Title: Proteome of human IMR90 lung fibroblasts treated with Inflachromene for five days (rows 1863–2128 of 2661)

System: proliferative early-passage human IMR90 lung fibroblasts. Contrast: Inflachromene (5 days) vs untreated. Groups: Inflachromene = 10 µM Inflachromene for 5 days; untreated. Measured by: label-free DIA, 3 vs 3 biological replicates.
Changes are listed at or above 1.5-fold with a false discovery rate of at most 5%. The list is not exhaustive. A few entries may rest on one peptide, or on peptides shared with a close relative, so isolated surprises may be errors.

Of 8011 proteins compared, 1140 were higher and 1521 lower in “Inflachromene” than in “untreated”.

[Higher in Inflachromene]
KYAT3 (Kynurenine--oxoglutarate transaminase 3): 1.6×, 3/3 agree; GDAP1 (Ganglioside-induced differentiation-associated protein 1): 1.6×, 3/3 agree; AAMDC (Mth938 domain-containing protein): 1.6×, 3/3 agree; MRPL43 (Large ribosomal subunit protein mL43): 1.6×, 3/3 agree; TOM1 (Target of Myb1 membrane trafficking protein): 1.6×, 3/3 agree; RAB24 (Ras-related protein Rab-24): 1.6×, 3/3 agree; IRS2 (Insulin receptor substrate 2): 1.6×, 3/3 agree; TRAM1 (Translocating chain-associated membrane protein 1): 1.6×, 3/3 agree; RELCH (RAB11-binding protein RELCH): 1.6×, 3/3 agree; LHPP (Phospholysine phosphohistidine inorganic pyrophosphate phosphatase): 1.6×, 3/3 agree; VPS28 (Vacuolar protein sorting-associated protein 28 homolog): 1.6×, 3/3 agree.
PPCS (Phosphopantothenate--cysteine ligase): 1.6×, 3/3 agree; TMED9 (Transmembrane emp24 domain-containing protein 9): 1.6×, 3/3 agree; IRAK4 (Interleukin-1 receptor-associated kinase 4): 1.6×, 3/3 agree; MCTS1 (Malignant T-cell-amplified sequence 1): 1.6×, 3/3 agree; ELOB (Elongin-B): 1.6×, 3/3 agree; KCMF1 (E3 ubiquitin-protein ligase KCMF1): 1.6×, 3/3 agree; GBA1 (Lysosomal acid glucosylceramidase): 1.6×, 3/3 agree; FBXL20 (F-box/LRR-repeat protein 20): 1.6×, 3/3 agree; NADK2 (NAD kinase 2, mitochondrial): 1.6×, 3/3 agree; RNF121 (E3 ubiquitin ligase RNF121): 1.6×, 3/3 agree; DNAJA3 (DnaJ homolog subfamily A member 3, mitochondrial): 1.6×, 3/3 agree.
SLC16A7 (Monocarboxylate transporter 2): 1.6×, 3/3 agree; DGKA (Diacylglycerol kinase alpha): 1.6×, 3/3 agree; PCNP (PEST proteolytic signal-containing nuclear protein): 1.6×, 3/3 agree; WIPI1 (WD repeat domain phosphoinositide-interacting protein 1): 1.6×, 3/3 agree; MAP2K4 (Dual specificity mitogen-activated protein kinase kinase 4): 1.6×, 3/3 agree; PFDN4 (Prefoldin subunit 4): 1.6×, 3/3 agree; UBE2A (Ubiquitin-conjugating enzyme E2 A): 1.6×, 3/3 agree; PTP4A1 (Protein tyrosine phosphatase type IVA 1): 1.6×, 3/3 agree; IRGQ (Immunity-related GTPase family Q protein): 1.6×, 3/3 agree; MRPL47 (Large ribosomal subunit protein uL29m): 1.6×, 3/3 agree; ABHD6 (Monoacylglycerol lipase ABHD6): 1.6×, 3/3 agree.
RAB5B (Ras-related protein Rab-5B): 1.6×, 3/3 agree; ABHD16A (Phosphatidylserine lipase ABHD16A): 1.6×, 3/3 agree; RWDD4 (RWD domain-containing protein 4): 1.6×, 3/3 agree; COPS8 (COP9 signalosome complex subunit 8): 1.6×, 3/3 agree; GOSR2 (Golgi SNAP receptor complex member 2): 1.6×, 3/3 agree; ZFAND1 (AN1-type zinc finger protein 1): 1.6×, 3/3 agree; NDST1 (Bifunctional heparan sulfate N-deacetylase/N-sulfotransferase 1): 1.6×, 3/3 agree; DDB2 (DNA damage-binding protein 2): 1.6×, 3/3 agree; DERL2 (Derlin-2): 1.6×, 3/3 agree; PSMA2 (Proteasome subunit alpha type-2): 1.6×, 3/3 agree; PREB (Guanine nucleotide-exchange factor SEC12): 1.6×, 3/3 agree.
ACADSB (Short/branched chain specific acyl-CoA dehydrogenase, mitochondrial): 1.6×, 3/3 agree; TUFT1 (Tuftelin): 1.6×, 3/3 agree; PRKAB1 (5'-AMP-activated protein kinase subunit beta-1): 1.6×, 3/3 agree; SLC66A3 (Solute carrier family 66 member 3): 1.6×, 3/3 agree; CRABP2 (Cellular retinoic acid-binding protein 2): 1.6×, 3/3 agree; VAPB (Vesicle-associated membrane protein-associated protein B/C): 1.6×, 3/3 agree; SEC11C (Signal peptidase complex catalytic subunit SEC11C): 1.6×, 3/3 agree; EXOG (Nuclease EXOG, mitochondrial): 1.6×, 3/3 agree; POMT2 (Protein O-mannosyl-transferase 2): 1.6×, 3/3 agree; HINT3 (Adenosine 5'-monophosphoramidase HINT3): 1.6×, 3/3 agree; KTN1 (Kinectin): 1.6×, 3/3 agree.
GPAT3 (Glycerol-3-phosphate acyltransferase 3): 1.6×, 3/3 agree; CKAP4 (Cytoskeleton-associated protein 4): 1.6×, 3/3 agree; PYGL (Glycogen phosphorylase, liver form): 1.6×, 3/3 agree; TMEM14C (Transmembrane protein 14C): 1.6×, 3/3 agree; EEF1G (Elongation factor 1-gamma): 1.6×, 3/3 agree; EMC4 (ER membrane protein complex subunit 4): 1.6×, 3/3 agree; KCNMA1 (Calcium-activated potassium channel subunit alpha-1): 1.6×, 3/3 agree; VDAC1 (Non-selective voltage-gated ion channel VDAC1): 1.6×, 3/3 agree; SLC36A1 (Proton-coupled amino acid transporter 1): 1.6×, 3/3 agree; CD99 (CD99 antigen): 1.6×, 3/3 agree; COPZ2 (Coatomer subunit zeta-2): 1.6×, 3/3 agree.
RRAS (Ras-related protein R-Ras): 1.6×, 3/3 agree; LYPLA1 (Acyl-protein thioesterase 1): 1.6×, 3/3 agree; SUMF2 (Inactive C-alpha-formylglycine-generating enzyme 2): 1.6×, 3/3 agree; LIMS1 (LIM and senescent cell antigen-like-containing domain protein 1): 1.6×, 3/3 agree; CFL2 (Cofilin-2): 1.6×, 3/3 agree; SLC12A9 (Solute carrier family 12 member 9): 1.6×, 3/3 agree; SF3B5 (Splicing factor 3B subunit 5): 1.6×, 3/3 agree; LRRC28 (Leucine-rich repeat-containing protein 28): 1.6×, 3/3 agree; UBE2L6 (Ubiquitin/ISG15-conjugating enzyme E2 L6): 1.6×, 3/3 agree; S100A16 (Protein S100-A16): 1.6×, 3/3 agree; EIPR1 (EARP and GARP complex-interacting protein 1): 1.6×, 3/3 agree.
MRPL30 (Large ribosomal subunit protein uL30m): 1.6×, 3/3 agree; SLIRP (SRA stem-loop-interacting RNA-binding protein, mitochondrial): 1.6×, 3/3 agree; UGDH (UDP-glucose 6-dehydrogenase): 1.6×, 3/3 agree; BPHL (Serine hydrolase BPHL): 1.6×, 3/3 agree; GGA3 (ADP-ribosylation factor-binding protein GGA3): 1.6×, 3/3 agree; BCL2L13 (Bcl-2-like protein 13): 1.6×, 3/3 agree; MRPL32 (Large ribosomal subunit protein bL32m): 1.6×, 3/3 agree; HMGN4 (High mobility group nucleosome-binding domain-containing protein 4): 1.6×, 3/3 agree; TOLLIP (Toll-interacting protein): 1.6×, 3/3 agree; RAB2B (Ras-related protein Rab-2B): 1.6×, 3/3 agree; TBL2 (Transducin beta-like protein 2): 1.6×, 3/3 agree.
ACAP2 (Arf-GAP with coiled-coil, ANK repeat and PH domain-containing protein 2): 1.6×, 3/3 agree; ALG3 (Dol-P-Man:Man(5)GlcNAc(2)-PP-Dol alpha-1,3-mannosyltransferase): 1.6×, 3/3 agree; CHMP4A (Charged multivesicular body protein 4a): 1.6×, 3/3 agree; SLC35A1 (CMP-sialic acid transporter): 1.6×, 3/3 agree; RBKS (Ribokinase): 1.6×, 3/3 agree; EML2 (Echinoderm microtubule-associated protein-like 2): 1.6×, 3/3 agree; TUFM (Elongation factor Tu, mitochondrial): 1.6×, 3/3 agree; NPC1 (NPC intracellular cholesterol transporter 1): 1.6×, 3/3 agree; DYNLL2 (Dynein light chain 2, cytoplasmic): 1.6×, 3/3 agree; ATP6V1D (V-type proton ATPase subunit D): 1.6×, 3/3 agree; GNG12 (Guanine nucleotide-binding protein G(I)/G(S)/G(O) subunit gamma-12): 1.6×, 3/3 agree.
SERPINB2 (Plasminogen activator inhibitor 2): 1.6×, 3/3 agree; ATOX1 (Copper transport protein ATOX1): 1.6×, 3/3 agree; TMED2 (Transmembrane emp24 domain-containing protein 2): 1.6×, 3/3 agree; ACOX2 (Peroxisomal acyl-coenzyme A oxidase 2): 1.6×, 3/3 agree; EEF1A2 (Elongation factor 1-alpha 2): 1.6×, 3/3 agree; RTRAF (RNA transcription, translation and transport factor protein): 1.6×, 3/3 agree; GNPNAT1 (Glucosamine 6-phosphate N-acetyltransferase): 1.6×, 3/3 agree; MYO5A (Unconventional myosin-Va): 1.6×, 3/3 agree; MLLT11 (Protein AF1q): 1.6×, 3/3 agree; PSMD8 (26S proteasome non-ATPase regulatory subunit 8): 1.6×, 3/3 agree; NPC2 (NPC intracellular cholesterol transporter 2): 1.6×, 3/3 agree.
ITGA2 (Integrin alpha-2): 1.6×, 3/3 agree; ABCB6 (ATP-binding cassette sub-family B member 6): 1.6×, 3/3 agree; NDUFAB1 (Acyl carrier protein, mitochondrial): 1.6×, 3/3 agree; PGK2 (Phosphoglycerate kinase 2): 1.6×, 3/3 agree; ATP6V0D1 (V-type proton ATPase subunit d 1): 1.6×, 3/3 agree; POR (NADPH--cytochrome P450 reductase): 1.6×, 3/3 agree; SNU13 (NHP2-like protein 1): 1.6×, 3/3 agree; TMEM208 (Transmembrane protein 208): 1.6×, 3/3 agree; EMC7 (Endoplasmic reticulum membrane protein complex subunit 7): 1.6×, 3/3 agree; SPATA20 (Spermatogenesis-associated protein 20): 1.6×, 3/3 agree; SLC36A4 (Neutral amino acid uniporter 4): 1.6×, 3/3 agree.
WASHC3 (WASH complex subunit 3): 1.6×, 3/3 agree; SLC39A10 (Zinc transporter ZIP10): 1.6×, 3/3 agree; DLG4 (Disks large homolog 4): 1.6×, 3/3 agree; SLC3A2 (Amino acid transporter heavy chain SLC3A2): 1.6×, 3/3 agree; NECAP1 (Adaptin ear-binding coat-associated protein 1): 1.6×, 3/3 agree; COPS7B (COP9 signalosome complex subunit 7b): 1.6×, 3/3 agree; ECHDC1 (Ethylmalonyl-CoA decarboxylase): 1.6×, 3/3 agree; PEX14 (Peroxisomal membrane protein PEX14): 1.6×, 3/3 agree; RAB21 (Ras-related protein Rab-21): 1.6×, 3/3 agree; MRPL33 (Large ribosomal subunit protein bL33m): 1.6×, 3/3 agree; VKORC1 (Vitamin K epoxide reductase complex subunit 1): 1.6×, 3/3 agree.
SLC25A26 (Mitochondrial S-adenosylmethionine carrier protein): 1.6×, 3/3 agree.

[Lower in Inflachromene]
PWWP2A (PWWP domain-containing protein 2A): 1.8×, 3/3 agree; IK (Protein Red): 1.8×, 3/3 agree; DNTTIP1 (Deoxynucleotidyltransferase terminal-interacting protein 1): 1.8×, 3/3 agree; LEO1 (RNA polymerase-associated protein LEO1): 1.8×, 3/3 agree; KDM1B (Lysine-specific histone demethylase 2): 1.8×, 3/3 agree; NR2F2 (COUP transcription factor 2): 1.8×, 3/3 agree; DENND2B (DENN domain-containing protein 2B): 1.8×, 3/3 agree; ATP8B1 (Phospholipid-transporting ATPase IC): 1.8×, 3/3 agree; PHF2 (Lysine-specific demethylase PHF2): 1.8×, 3/3 agree; PODXL (Podocalyxin): 1.8×, 3/3 agree; AAAS (Aladin): 1.8×, 3/3 agree; ZBTB17 (Zinc finger and BTB domain-containing protein 17): 1.8×, 2/2 agree; GTF3C1 (General transcription factor 3C polypeptide 1): 1.8×, 3/3 agree; TMEM51 (Transmembrane protein 51): 1.8×, 3/3 agree; UGCG (Ceramide glucosyltransferase): 1.8×, 3/3 agree; PNMA1 (Paraneoplastic antigen Ma1): 1.8×, 3/3 agree; POLR3C (DNA-directed RNA polymerase III subunit RPC3): 1.8×, 3/3 agree; EXOSC8 (Exosome complex component RRP43): 1.8×, 3/3 agree; STEAP2 (Metalloreductase STEAP2): 1.8×, 3/3 agree; DUSP14 (Dual specificity protein phosphatase 14): 1.8×, 3/3 agree; RAB27A (Ras-related protein Rab-27A): 1.8×, 3/3 agree; CMTR1 (Cap-specific mRNA (nucleoside-2'-O-)-methyltransferase 1): 1.8×, 3/3 agree; NFIX (Nuclear factor 1 X-type): 1.8×, 3/3 agree.
CAND2 (Cullin-associated NEDD8-dissociated protein 2): 1.8×, 3/3 agree; PHGDH (D-3-phosphoglycerate dehydrogenase): 1.8×, 3/3 agree; SPON2 (Spondin-2): 1.8×, 3/3 agree; PIAS2 (E3 SUMO-protein ligase PIAS2): 1.8×, 3/3 agree; ZNF512 (Zinc finger protein 512): 1.8×, 3/3 agree; MIDEAS (Mitotic deacetylase-associated SANT domain protein): 1.8×, 3/3 agree; USP3 (Ubiquitin carboxyl-terminal hydrolase 3): 1.8×, 3/3 agree; KMT2C (Histone-lysine N-methyltransferase 2C): 1.8×, 3/3 agree; INA (Alpha-internexin): 1.8×, 3/3 agree; ITGA11 (Integrin alpha-11): 1.8×, 3/3 agree; NR2C2 (Nuclear receptor subfamily 2 group C member 2): 1.8×, 3/3 agree; LRIG2 (Leucine-rich repeats and immunoglobulin-like domains protein 2): 1.8×, 3/3 agree; TAF1B (TATA box-binding protein-associated factor RNA polymerase I subunit B): 1.8×, 2/2 agree; PJA2 (E3 ubiquitin-protein ligase Praja-2): 1.8×, 3/3 agree; SBNO1 (Protein strawberry notch homolog 1): 1.8×, 3/3 agree; CCDC117 (Coiled-coil domain-containing protein 117): 1.8×, 3/3 agree; UTP20 (Small subunit processome component 20 homolog): 1.8×, 3/3 agree; RSRC2 (Arginine/serine-rich coiled-coil protein 2): 1.8×, 3/3 agree; CASKIN2 (Caskin-2): 1.8×, 3/3 agree; AOX1 (Aldehyde oxidase): 1.8×, 3/3 agree; EP400 (E1A-binding protein p400): 1.8×, 3/3 agree; THBS3 (Thrombospondin-3): 1.8×, 3/3 agree; CHD3 (Chromodomain-helicase-DNA-binding protein 3): 1.8×, 3/3 agree.
SETD2 (Histone-lysine N-methyltransferase SETD2): 1.8×, 3/3 agree; GTF3C5 (General transcription factor 3C polypeptide 5): 1.8×, 3/3 agree; ACTR8 (Actin-related protein 8): 1.8×, 3/3 agree; CHPF (Chondroitin sulfate synthase 2): 1.8×, 3/3 agree; BPTF (Nucleosome-remodeling factor subunit BPTF): 1.8×, 3/3 agree; ANAPC16 (Anaphase-promoting complex subunit 16): 1.8×, 3/3 agree; ST3GAL6 (Type 2 lactosamine alpha-2,3-sialyltransferase): 1.8×, 3/3 agree; EPHB4 (Ephrin type-B receptor 4): 1.8×, 3/3 agree; SUPT16H (FACT complex subunit SPT16): 1.8×, 3/3 agree; IL7R (Interleukin-7 receptor subunit alpha): 1.8×, 2/2 agree; PTBP2 (Polypyrimidine tract-binding protein 2): 1.8×, 3/3 agree; RASL10B (Ras-like protein family member 10B): 1.8×, 3/3 agree; TRHDE (Thyrotropin-releasing hormone-degrading ectoenzyme): 1.8×, 3/3 agree; FUBP1 (Far upstream element-binding protein 1): 1.8×, 3/3 agree; NPAS2 (Neuronal PAS domain-containing protein 2): 1.8×, 3/3 agree; SFRP1 (Secreted frizzled-related protein 1): 1.8×, 3/3 agree; NFKB2 (Nuclear factor NF-kappa-B p100 subunit): 1.8×, 3/3 agree; CCN1 (CCN family member 1): 1.8×, 3/3 agree; TIMP2 (Metalloproteinase inhibitor 2): 1.8×, 3/3 agree; PUS7 (Pseudouridylate synthase 7 homolog): 1.8×, 3/3 agree; TNS3 (Tensin-3): 1.8×, 3/3 agree; MCRS1 (Microspherule protein 1): 1.8×, 3/3 agree; FOXJ3 (Forkhead box protein J3): 1.8×, 3/3 agree.
SYNE3 (Nesprin-3): 1.8×, 3/3 agree; RFX1 (MHC class II regulatory factor RFX1): 1.8×, 3/3 agree; SMAD4 (Mothers against decapentaplegic homolog 4): 1.8×, 3/3 agree; TTF1 (Transcription termination factor 1): 1.8×, 2/2 agree; WAPL (Wings apart-like protein homolog): 1.8×, 3/3 agree; RBM5 (RNA-binding protein 5): 1.8×, 3/3 agree; TNRC18 (Trinucleotide repeat-containing gene 18 protein): 1.8×, 3/3 agree; CGGBP1 (CGG triplet repeat-binding protein 1): 1.7×, 3/3 agree; IGF1R (Insulin-like growth factor 1 receptor): 1.7×, 3/3 agree; BRD4 (Bromodomain-containing protein 4): 1.7×, 3/3 agree; SENP6 (Sentrin-specific protease 6): 1.7×, 3/3 agree; GPATCH4 (G patch domain-containing protein 4): 1.7×, 3/3 agree; CHML (Rab proteins geranylgeranyltransferase component A 2): 1.7×, 3/3 agree; EP300 (Histone acetyltransferase p300): 1.7×, 3/3 agree; ZHX3 (Zinc fingers and homeoboxes protein 3): 1.7×, 3/3 agree; CHD1L (Chromodomain-helicase-DNA-binding protein 1-like): 1.7×, 3/3 agree; PHF6 (PHD finger protein 6): 1.7×, 3/3 agree; VPS72 (Vacuolar protein sorting-associated protein 72 homolog): 1.7×, 3/3 agree; SH3PXD2B (SH3 and PX domain-containing protein 2B): 1.7×, 3/3 agree; RPA2 (Replication protein A 32 kDa subunit): 1.7×, 3/3 agree; PNISR (Arginine/serine-rich protein PNISR): 1.7×, 3/3 agree; RPP25 (Ribonuclease P protein subunit p25): 1.7×, 3/3 agree; SGF29 (SAGA-associated factor 29): 1.7×, 3/3 agree.
DIDO1 (Death-inducer obliterator 1): 1.7×, 3/3 agree; PCIF1 (mRNA (2'-O-methyladenosine-N(6)-)-methyltransferase): 1.7×, 3/3 agree; RTF1 (RNA polymerase-associated protein RTF1 homolog): 1.7×, 3/3 agree; ZNF316 (Zinc finger protein 316): 1.7×, 3/3 agree; CDH2 (Cadherin-2): 1.7×, 3/3 agree; JAM3 (Junctional adhesion molecule C): 1.7×, 3/3 agree; WBP11 (WW domain-binding protein 11): 1.7×, 3/3 agree; DHX40 (Probable ATP-dependent RNA helicase DHX40): 1.7×, 3/3 agree; MED15 (Mediator of RNA polymerase II transcription subunit 15): 1.7×, 3/3 agree; NDFIP2 (NEDD4 family-interacting protein 2): 1.7×, 3/3 agree; PNN (Pinin): 1.7×, 3/3 agree; GMPS (GMP synthase [glutamine-hydrolyzing]): 1.7×, 3/3 agree; HNRNPA0 (Heterogeneous nuclear ribonucleoprotein A0): 1.7×, 3/3 agree; PDCD1LG2 (Programmed cell death 1 ligand 2): 1.7×, 3/3 agree; TMEM127 (Transmembrane protein 127): 1.7×, 3/3 agree; FAM171A1 (Protein FAM171A1): 1.7×, 3/3 agree; ATF7 (Cyclic AMP-dependent transcription factor ATF-7): 1.7×, 3/3 agree; ERCC3 (General transcription and DNA repair factor IIH helicase/translocase subunit XPB): 1.7×, 3/3 agree; TMEM123 (Porimin): 1.7×, 3/3 agree; SDE2 (Splicing regulator SDE2): 1.7×, 3/3 agree; PIK3CB (Phosphatidylinositol 4,5-bisphosphate 3-kinase catalytic subunit beta isoform): 1.7×, 3/3 agree; WRN (Bifunctional 3'-5' exonuclease/ATP-dependent helicase WRN): 1.7×, 3/3 agree; TTC39B (Tetratricopeptide repeat protein 39B): 1.7×, 3/3 agree.
RECQL (ATP-dependent DNA helicase Q1): 1.7×, 3/3 agree; MBTPS1 (Membrane-bound transcription factor site-1 protease): 1.7×, 3/3 agree; MATR3 (Matrin-3): 1.7×, 3/3 agree; HNRNPU (Heterogeneous nuclear ribonucleoprotein U): 1.7×, 3/3 agree; ESS2 (Splicing factor ESS-2 homolog): 1.7×, 3/3 agree; CMTR2 (Cap-specific mRNA (nucleoside-2'-O-)-methyltransferase 2): 1.7×, 3/3 agree; PIBF1 (Progesterone-induced-blocking factor 1): 1.7×, 3/3 agree; TRIM27 (Zinc finger protein RFP): 1.7×, 3/3 agree; APLP2 (Amyloid beta precursor like protein 2): 1.7×, 3/3 agree; SAFB (Scaffold attachment factor B1): 1.7×, 3/3 agree; DDR2 (Discoidin domain-containing receptor 2): 1.7×, 3/3 agree; MMP14 (Matrix metalloproteinase-14): 1.7×, 3/3 agree; PAXIP1 (PAX-interacting protein 1): 1.7×, 3/3 agree; AKAP12 (A-kinase anchor protein 12): 1.7×, 3/3 agree; IQCB1 (IQ calmodulin-binding motif-containing protein 1): 1.7×, 3/3 agree; LRRC42 (Leucine-rich repeat-containing protein 42): 1.7×, 3/3 agree; EIF5 (Eukaryotic translation initiation factor 5): 1.7×, 3/3 agree; CRNKL1 (Crooked neck-like protein 1): 1.7×, 3/3 agree.